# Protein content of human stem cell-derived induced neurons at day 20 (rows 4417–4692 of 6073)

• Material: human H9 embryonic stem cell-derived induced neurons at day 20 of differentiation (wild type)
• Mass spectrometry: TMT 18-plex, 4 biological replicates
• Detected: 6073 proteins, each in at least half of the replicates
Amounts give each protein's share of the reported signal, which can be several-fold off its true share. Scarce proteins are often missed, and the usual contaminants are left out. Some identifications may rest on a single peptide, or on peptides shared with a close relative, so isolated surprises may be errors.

| rank | symbol | protein | share (ppm) |
| --- | --- | --- | --- |
| 4417 | PSTPIP2 | Proline-serine-threonine phosphatase-interacting protein 2 | 24 |
| 4418 | TTC39C | Tetratricopeptide repeat protein 39C | 24 |
| 4419 | GPAT4 | Glycerol-3-phosphate acyltransferase 4 | 24 |
| 4420 | DNMBP | Dynamin-binding protein | 24 |
| 4421 | NUTF2 | Nuclear transport factor 2 | 24 |
| 4422 | RFC3 | Replication factor C subunit 3 | 24 |
| 4423 | PANK1 | Pantothenate kinase 1 | 24 |
| 4424 | AAGAB | Alpha- and gamma-adaptin-binding protein p34 | 24 |
| 4425 | WASF3 | Actin-binding protein WASF3 | 24 |
| 4426 | CELF2 | E9PC62_HUMAN CUGBP Elav-like family member 2 | 24 |
| 4427 | KLHL42 | Kelch-like protein 42 | 24 |
| 4428 | MINDY3 | Ubiquitin carboxyl-terminal hydrolase MINDY-3 | 24 |
| 4429 | LRBA | Lipopolysaccharide-responsive and beige-like anchor protein | 24 |
| 4430 | DHRS11 | Dehydrogenase/reductase SDR family member 11 | 24 |
| 4431 | SHANK3 | SH3 and multiple ankyrin repeat domains protein 3 | 24 |
| 4432 | SNX15 | Sorting nexin-15 | 24 |
| 4433 | NIFK | MKI67 FHA domain-interacting nucleolar phosphoprotein | 24 |
| 4434 | ARL15 | ADP-ribosylation factor-like protein 15 | 24 |
| 4435 | SEPHS1 | Selenide, water dikinase 1 | 24 |
| 4436 | SIKE1 | Suppressor of IKBKE 1 | 24 |
| 4437 | TAF12 | Transcription initiation factor TFIID subunit 12 | 24 |
| 4438 | LRCH4 | Leucine-rich repeat and calponin homology domain-containing protein 4 | 24 |
| 4439 | PAN3 | PAN2-PAN3 deadenylation complex subunit PAN3 | 24 |
| 4440 | WDSUB1 | WD repeat, SAM and U-box domain-containing protein 1 | 24 |
| 4441 | RAB22A | Ras-related protein Rab-22A | 24 |
| 4442 | POMGNT2 | Protein O-linked-mannose beta-1,4-N-acetylglucosaminyltransferase 2 | 24 |
| 4443 | NDUFA3 | NADH dehydrogenase [ubiquinone] 1 alpha subcomplex subunit 3 | 24 |
| 4444 | CTH | Cystathionine gamma-lyase | 24 |
| 4445 | LZTS2 | Leucine zipper putative tumor suppressor 2 | 24 |
| 4446 | RFC2 | Replication factor C subunit 2 | 24 |
| 4447 | CRTC3 | CREB-regulated transcription coactivator 3 | 24 |
| 4448 | MED30 | Mediator of RNA polymerase II transcription subunit 30 | 24 |
| 4449 | AIF1L | Allograft inflammatory factor 1-like | 24 |
| 4450 | EVI5 | Ecotropic viral integration site 5 protein homolog | 24 |
| 4451 | GPT2 | Alanine aminotransferase 2 | 24 |
| 4452 | ESS2 | Splicing factor ESS-2 homolog | 24 |
| 4453 | GRM4 | Metabotropic glutamate receptor 4 | 24 |
| 4454 | APPL1 | DCC-interacting protein 13-alpha | 24 |
| 4455 | MTMR14 | Phosphatidylinositol-3,5-bisphosphate 3-phosphatase MTMR14 | 24 |
| 4456 | MARCHF5 | E3 ubiquitin-protein ligase MARCHF5 | 24 |
| 4457 | ADAM12 | Disintegrin and metalloproteinase domain-containing protein 12 | 23 |
| 4458 | MON1B | Vacuolar fusion protein MON1 homolog B | 23 |
| 4459 | ENTPD4 | Ectonucleoside triphosphate diphosphohydrolase 4 | 23 |
| 4460 | LGALS8 | Galectin-8 | 23 |
| 4461 | EML2 | Echinoderm microtubule-associated protein-like 2 | 23 |
| 4462 | NSMCE3 | Non-structural maintenance of chromosomes element 3 homolog | 23 |
| 4463 | SMARCAL1 | SWI/SNF-related matrix-associated actin-dependent regulator of chromatin subfamily A-like protein 1 | 23 |
| 4464 | LCORL | Ligand-dependent nuclear receptor corepressor-like protein | 23 |
| 4465 | UBXN6 | UBX domain-containing protein 6 | 23 |
| 4466 | MEST | Mesoderm-specific transcript homolog protein | 23 |
| 4467 | SMG5 | Nonsense-mediated mRNA decay factor SMG5 | 23 |
| 4468 | NCOA4 | Nuclear receptor coactivator 4 | 23 |
| 4469 | ZNF594 | Zinc finger protein 594 | 23 |
| 4470 | FRA10AC1 | Protein FRA10AC1 | 23 |
| 4471 | MPZL1 | Myelin protein zero-like protein 1 | 23 |
| 4472 | CUSTOS | Protein CUSTOS | 23 |
| 4473 | RBM27 | RNA-binding protein 27 | 23 |
| 4474 | NGFR | Tumor necrosis factor receptor superfamily member 16 | 23 |
| 4475 | TENT4B | Terminal nucleotidyltransferase 4B | 23 |
| 4476 | KIAA0319L | Dyslexia-associated protein KIAA0319-like protein | 23 |
| 4477 | OVCA2 | Esterase OVCA2 | 23 |
| 4478 | TOMM20 | Mitochondrial import receptor subunit TOM20 homolog | 23 |
| 4479 | OSBPL7 | Oxysterol-binding protein-related protein 7 | 23 |
| 4480 | RBM19 | Probable RNA-binding protein 19 | 23 |
| 4481 | ANKS1B | Ankyrin repeat and sterile alpha motif domain-containing protein 1B | 23 |
| 4482 | MT-ND4 | NADH-ubiquinone oxidoreductase chain 4 | 23 |
| 4483 | RNF13 | E3 ubiquitin-protein ligase RNF13 | 23 |
| 4484 | LRIF1 | Ligand-dependent nuclear receptor-interacting factor 1 | 23 |
| 4485 | SLC25A14 | Brain mitochondrial carrier protein 1 | 23 |
| 4486 | MROH1 | Maestro heat-like repeat-containing protein family member 1 | 23 |
| 4487 | RAD17 | Cell cycle checkpoint protein RAD17 | 23 |
| 4488 | NAB2 | NGFI-A-binding protein 2 | 23 |
| 4489 | DENND4A | C-myc promoter-binding protein | 23 |
| 4490 | NAA25 | N-alpha-acetyltransferase 25, NatB auxiliary subunit | 23 |
| 4491 | GUF1 | Translation factor GUF1, mitochondrial | 23 |
| 4492 | CNOT11 | CCR4-NOT transcription complex subunit 11 | 23 |
| 4493 | KPNA2 | Importin subunit alpha-1 | 23 |
| 4494 | DPY30 | Protein dpy-30 homolog | 23 |
| 4495 | SCO1 | Protein SCO1 homolog, mitochondrial | 23 |
| 4496 | NFXL1 | NF-X1-type zinc finger protein NFXL1 | 23 |
| 4497 | ARL5B | ADP-ribosylation factor-like protein 5B | 23 |
| 4498 | C8orf82 | UPF0598 protein C8orf82 | 23 |
| 4499 | CEP170B | Centrosomal protein of 170 kDa protein B | 23 |
| 4500 | FAM234B | Protein FAM234B | 23 |
| 4501 | ATP6V1G2 | V-type proton ATPase subunit G 2 | 23 |
| 4502 | CHORDC1 | Cysteine and histidine-rich domain-containing protein 1 | 23 |
| 4503 | INTS4 | Integrator complex subunit 4 | 23 |
| 4504 | RPP40 | Ribonuclease P protein subunit p40 | 22 |
| 4505 | DOP1A | Protein DOP1A | 22 |
| 4506 | MARF1 | Meiosis regulator and mRNA stability factor 1 | 22 |
| 4507 | RIMS2 | Regulating synaptic membrane exocytosis protein 2 | 22 |
| 4508 | LYSMD1 | LysM and putative peptidoglycan-binding domain-containing protein 1 | 22 |
| 4509 | R3HCC1L | Coiled-coil domain-containing protein R3HCC1L | 22 |
| 4510 | PIGO | GPI ethanolamine phosphate transferase 3, catalytic subunit | 22 |
| 4511 | WDR35 | WD repeat-containing protein 35 | 22 |
| 4512 | ZC3H14 | Zinc finger CCCH domain-containing protein 14 | 22 |
| 4513 | NAA30 | N-alpha-acetyltransferase 30 | 22 |
| 4514 | VTI1A | Vesicle transport through interaction with t-SNAREs homolog 1A | 22 |
| 4515 | TMEM175 | Endosomal/lysosomal proton channel TMEM175 | 22 |
| 4516 | CCDC9 | Coiled-coil domain-containing protein 9 | 22 |
| 4517 | EMG1 | Ribosomal RNA small subunit methyltransferase NEP1 | 22 |
| 4518 | MCC | Colorectal mutant cancer protein | 22 |
| 4519 | MRPS17 | I3L0E3_HUMAN 28S ribosomal protein S17, mitochondrial | 22 |
| 4520 | PLXND1 | Plexin-D1 | 22 |
| 4521 | ANKRD12 | Ankyrin repeat domain-containing protein 12 | 22 |
| 4522 | TGFB1 | Transforming growth factor beta-1 proprotein | 22 |
| 4523 | CRTAC1 | Cartilage acidic protein 1 | 22 |
| 4524 | LMTK2 | Serine/threonine-protein kinase LMTK2 | 22 |
| 4525 | SPIRE1 | Protein spire homolog 1 | 22 |
| 4526 | PRIM1 | DNA primase small subunit | 22 |
| 4527 | ATAD1 | Outer mitochondrial transmembrane helix translocase | 22 |
| 4528 | GRAMD1A | Protein Aster-A | 22 |
| 4529 | ACBD5 | Acyl-CoA-binding domain-containing protein 5 | 22 |
| 4530 | RAD54L2 | Helicase ARIP4 | 22 |
| 4531 | ZWILCH | Protein zwilch homolog | 22 |
| 4532 | LRWD1 | Leucine-rich repeat and WD repeat-containing protein 1 | 22 |
| 4533 | IPO4 | Importin-4 | 22 |
| 4534 | RSRC2 | Arginine/serine-rich coiled-coil protein 2 | 22 |
| 4535 | TBPL1 | TATA box-binding protein-like 1 | 22 |
| 4536 | MRPL12 | Large ribosomal subunit protein bL12m | 22 |
| 4537 | HECA | Headcase protein homolog | 22 |
| 4538 | KCNJ6 | G protein-activated inward rectifier potassium channel 2 | 22 |
| 4539 | CXADR | Coxsackievirus and adenovirus receptor | 22 |
| 4540 | PROX1 | Prospero homeobox protein 1 | 22 |
| 4541 | PFDN4 | Prefoldin subunit 4 | 22 |
| 4542 | IQGAP2 | Ras GTPase-activating-like protein IQGAP2 | 22 |
| 4543 | SNRNP27 | U4/U6.U5 small nuclear ribonucleoprotein 27 kDa protein | 22 |
| 4544 | RABGGTB | Geranylgeranyl transferase type-2 subunit beta | 22 |
| 4545 | KRIT1 | Krev interaction trapped protein 1 | 22 |
| 4546 | MPHOSPH8 | M-phase phosphoprotein 8 | 22 |
| 4547 | ULBP3 | UL16-binding protein 3 | 22 |
| 4548 | FLVCR1 | Choline/ethanolamine transporter FLVCR1 | 22 |
| 4549 | TMEM214 | Transmembrane protein 214 | 22 |
| 4550 | WBP4 | WW domain-binding protein 4 | 22 |
| 4551 | POMT1 | Protein O-mannosyl-transferase 1 | 22 |
| 4552 | ANTXR2 | Anthrax toxin receptor 2 | 22 |
| 4553 | ARL1 | ADP-ribosylation factor-like protein 1 | 22 |
| 4554 | CASC3 | Protein CASC3 | 22 |
| 4555 | LRCH3 | DISP complex protein LRCH3 | 22 |
| 4556 | KPNA3 | Importin subunit alpha-4 | 22 |
| 4557 | MLYCD | Malonyl-CoA decarboxylase, mitochondrial | 22 |
| 4558 | BRWD3 | Bromodomain and WD repeat-containing protein 3 | 22 |
| 4559 | OSBPL2 | Oxysterol-binding protein-related protein 2 | 22 |
| 4560 | TDRD7 | Tudor domain-containing protein 7 | 22 |
| 4561 | FBXL19 | F-box/LRR-repeat protein 19 | 22 |
| 4562 | ATP2C1 | Calcium-transporting ATPase type 2C member 1 | 22 |
| 4563 | PLCH2 | 1-phosphatidylinositol 4,5-bisphosphate phosphodiesterase eta-2 | 22 |
| 4564 | SRFBP1 | Serum response factor-binding protein 1 | 22 |
| 4565 | PDCL | Phosducin-like protein | 22 |
| 4566 | SEMA3D | Semaphorin-3D | 22 |
| 4567 | TLK2 | Serine/threonine-protein kinase tousled-like 2 | 22 |
| 4568 | NGLY1 | Peptide-N(4)-(N-acetyl-beta-glucosaminyl)asparagine amidase | 22 |
| 4569 | RANBP17 | Ran-binding protein 17 | 22 |
| 4570 | WAC | WW domain-containing adapter protein with coiled-coil | 22 |
| 4571 | COIL | Coilin | 22 |
| 4572 | BBS2 | BBSome complex member BBS2 | 22 |
| 4573 | NCAPD2 | Condensin complex subunit 1 | 22 |
| 4574 | COG2 | Conserved oligomeric Golgi complex subunit 2 | 21 |
| 4575 | TTC33 | Tetratricopeptide repeat protein 33 | 21 |
| 4576 | MAN2C1 | Alpha-mannosidase 2C1 | 21 |
| 4577 | TRPV2 | Transient receptor potential cation channel subfamily V member 2 | 21 |
| 4578 | FNBP1 | Formin-binding protein 1 | 21 |
| 4579 | ASCC1 | Activating signal cointegrator 1 complex subunit 1 | 21 |
| 4580 | PHF10 | PHD finger protein 10 | 21 |
| 4581 | PRKAB1 | 5'-AMP-activated protein kinase subunit beta-1 | 21 |
| 4582 | INPP1 | Inositol polyphosphate 1-phosphatase | 21 |
| 4583 | AMFR | E3 ubiquitin-protein ligase AMFR | 21 |
| 4584 | UBL7 | Ubiquitin-like protein 7 | 21 |
| 4585 | WDR91 | WD repeat-containing protein 91 | 21 |
| 4586 | HARS2 | Histidine--tRNA ligase, mitochondrial | 21 |
| 4587 | WDR70 | WD repeat-containing protein 70 | 21 |
| 4588 | SULT4A1 | Sulfotransferase 4A1 | 21 |
| 4589 | GRM7 | Metabotropic glutamate receptor 7 | 21 |
| 4590 | MIX23 | Protein MIX23 | 21 |
| 4591 | SLAIN1 | SLAIN motif-containing protein 1 | 21 |
| 4592 | TMX2 | Thioredoxin-related transmembrane protein 2 | 21 |
| 4593 | FOCAD | Focadhesin | 21 |
| 4594 | CDH11 | Cadherin-11 | 21 |
| 4595 | B4GALNT1 | Beta-1,4 N-acetylgalactosaminyltransferase 1 | 21 |
| 4596 | ZNF148 | Zinc finger protein 148 | 21 |
| 4597 | TRIP11 | Thyroid receptor-interacting protein 11 | 21 |
| 4598 | FTL | Ferritin light chain | 21 |
| 4599 | SHF | H0YLM1_HUMAN SH2 domain-containing adapter protein F | 21 |
| 4600 | SLMAP | Sarcolemmal membrane-associated protein | 21 |
| 4601 | CUL7 | Cullin-7 | 21 |
| 4602 | KLHL25 | Kelch-like protein 25 | 21 |
| 4603 | ZNF536 | Zinc finger protein 536 | 21 |
| 4604 | ACVR2A | Activin receptor type-2A | 21 |
| 4605 | OSBPL1A | Oxysterol-binding protein-related protein 1 | 21 |
| 4606 | ARIH1 | E3 ubiquitin-protein ligase ARIH1 | 21 |
| 4607 | TUBA4A | Tubulin alpha-4A chain | 21 |
| 4608 | RPAP1 | RNA polymerase II-associated protein 1 | 21 |
| 4609 | PGPEP1 | Pyroglutamyl-peptidase 1 | 21 |
| 4610 | TSSC4 | U5 small nuclear ribonucleoprotein TSSC4 | 21 |
| 4611 | LEMD2 | LEM domain-containing protein 2 | 21 |
| 4612 | UBE2J2 | Ubiquitin-conjugating enzyme E2 J2 | 21 |
| 4613 | AP4B1 | AP-4 complex subunit beta-1 | 21 |
| 4614 | RDH13 | Retinol dehydrogenase 13 | 21 |
| 4615 | TEX264 | Testis-expressed protein 264 | 21 |
| 4616 | ARL2 | ADP-ribosylation factor-like protein 2 | 21 |
| 4617 | DNAJB4 | DnaJ homolog subfamily B member 4 | 21 |
| 4618 | INTS11 | Integrator complex subunit 11 | 21 |
| 4619 | CYB5R4 | Cytochrome b5 reductase 4 | 21 |
| 4620 | DGKZ | Diacylglycerol kinase zeta | 21 |
| 4621 | SLC41A3 | Solute carrier family 41 member 3 | 21 |
| 4622 | HECTD3 | E3 ubiquitin-protein ligase HECTD3 | 21 |
| 4623 | LEMD3 | Inner nuclear membrane protein Man1 | 21 |
| 4624 | FUT11 | GDP-fucose protein O-fucosyltransferase 4 | 21 |
| 4625 | PTPRK | Receptor-type tyrosine-protein phosphatase kappa | 21 |
| 4626 | PJA2 | E3 ubiquitin-protein ligase Praja-2 | 21 |
| 4627 | EPS8 | Epidermal growth factor receptor kinase substrate 8 | 21 |
| 4628 | TPST1 | Protein-tyrosine sulfotransferase 1 | 21 |
| 4629 | LNPK | Endoplasmic reticulum junction formation protein lunapark | 21 |
| 4630 | ERAL1 | GTPase Era, mitochondrial | 21 |
| 4631 | ANO8 | Anoctamin-8 | 21 |
| 4632 | ZC3H13 | Zinc finger CCCH domain-containing protein 13 | 21 |
| 4633 | WWOX | WW domain-containing oxidoreductase | 21 |
| 4634 | RIDA | 2-iminobutanoate/2-iminopropanoate deaminase | 21 |
| 4635 | ZNF316 | Zinc finger protein 316 | 21 |
| 4636 | CDK2 | Cyclin-dependent kinase 2 | 21 |
| 4637 | LRRFIP2 | Leucine-rich repeat flightless-interacting protein 2 | 21 |
| 4638 | TMEM177 | Transmembrane protein 177 | 21 |
| 4639 | NOL6 | Nucleolar protein 6 | 20 |
| 4640 | JAGN1 | Protein jagunal homolog 1 | 20 |
| 4641 | HMOX1 | Heme oxygenase 1 | 20 |
| 4642 | DAZAP1 | DAZ-associated protein 1 | 20 |
| 4643 | CSNK1G3 | Casein kinase I isoform gamma-3 | 20 |
| 4644 | SAMD14 | Sterile alpha motif domain-containing protein 14 | 20 |
| 4645 | RMC1 | Regulator of MON1-CCZ1 complex | 20 |
| 4646 | IGBP1 | Immunoglobulin-binding protein 1 | 20 |
| 4647 | ARFGAP3 | ADP-ribosylation factor GTPase-activating protein 3 | 20 |
| 4648 | ITGA9 | Integrin alpha-9 | 20 |
| 4649 | KIF13B | Kinesin-like protein KIF13B | 20 |
| 4650 | AZI2 | 5-azacytidine-induced protein 2 | 20 |
| 4651 | ANGPTL2 | Angiopoietin-related protein 2 | 20 |
| 4652 | GOLIM4 | Golgi integral membrane protein 4 | 20 |
| 4653 | CHAC2 | Glutathione-specific gamma-glutamylcyclotransferase 2 | 20 |
| 4654 | CBLN1 | Cerebellin-1 | 20 |
| 4655 | GALK1 | Galactokinase | 20 |
| 4656 | UNC13C | Protein unc-13 homolog C | 20 |
| 4657 | KCTD8 | BTB/POZ domain-containing protein KCTD8 | 20 |
| 4658 | MRPL42 | Large ribosomal subunit protein mL42 | 20 |
| 4659 | DLG4 | Disks large homolog 4 | 20 |
| 4660 | SNX8 | Sorting nexin-8 | 20 |
| 4661 | CEP131 | Centrosomal protein of 131 kDa | 20 |
| 4662 | DGCR8 | Microprocessor complex subunit DGCR8 | 20 |
| 4663 | RPL7L1 | Ribosomal protein uL30-like | 20 |
| 4664 | RRAGD | Ras-related GTP-binding protein D | 20 |
| 4665 | USP30 | Ubiquitin carboxyl-terminal hydrolase 30 | 20 |
| 4666 | CEP350 | Centrosome-associated protein 350 | 20 |
| 4667 | DPP10 | Inactive dipeptidyl peptidase 10 | 20 |
| 4668 | NSRP1 | Nuclear speckle splicing regulatory protein 1 | 20 |
| 4669 | DGKI | E7EWQ4_HUMAN Diacylglycerol kinase iota | 20 |
| 4670 | PPIL2 | RING-type E3 ubiquitin-protein ligase PPIL2 | 20 |
| 4671 | ATP6AP1 | V-type proton ATPase subunit S1 | 20 |
| 4672 | ESRRB | Steroid hormone receptor ERR2 | 20 |
| 4673 | BBS4 | BBSome complex member BBS4 | 20 |
| 4674 | TPRKB | EKC/KEOPS complex subunit TPRKB | 20 |
| 4675 | KIF3C | Kinesin-like protein KIF3C | 20 |
| 4676 | SEPSECS | O-phosphoseryl-tRNA(Sec) selenium transferase | 20 |
| 4677 | CRPPA | D-ribitol-5-phosphate cytidylyltransferase | 20 |
| 4678 | PRPF39 | Pre-mRNA-processing factor 39 | 20 |
| 4679 | RENBP | N-acylglucosamine 2-epimerase | 20 |
| 4680 | VASH1 | Tubulinyl-Tyr carboxypeptidase 1 | 20 |
| 4681 | DOCK1 | Dedicator of cytokinesis protein 1 | 20 |
| 4682 | ATP2B3 | Plasma membrane calcium-transporting ATPase 3 | 20 |
| 4683 | CHGA | Chromogranin-A | 20 |
| 4684 | NEDD1 | Protein NEDD1 | 20 |
| 4685 | MFSD10 | Major facilitator superfamily domain-containing protein 10 | 20 |
| 4686 | BPNT1 | 3'(2'),5'-bisphosphate nucleotidase 1 | 20 |
| 4687 | LIG4 | DNA ligase 4 | 20 |
| 4688 | PRDM2 | PR domain zinc finger protein 2 | 20 |
| 4689 | SLC20A2 | Sodium-dependent phosphate transporter 2 | 20 |
| 4690 | NECAB2 | N-terminal EF-hand calcium-binding protein 2 | 20 |
| 4691 | UTP18 | U3 small nucleolar RNA-associated protein 18 homolog | 20 |
| 4692 | PEX11B | Peroxisomal membrane protein 11B | 20 |